Title: Arabidopsis thaliana At5g25520 SPOC domain / Transcription elongation factor S-II protein

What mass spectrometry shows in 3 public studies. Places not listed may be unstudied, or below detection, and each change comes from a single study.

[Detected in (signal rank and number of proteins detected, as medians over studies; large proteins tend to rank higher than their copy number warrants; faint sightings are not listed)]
  whole plant: rank 2900 of 10000 (1 study)
  seed: rank 4700 of 7800 (1 study)

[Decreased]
  imbibed (48 h) vs freshly harvested seeds, polysomal fraction — seeds of Arabidopsis thaliana accession Col-0 — quantified only in Col FH poly (n=3)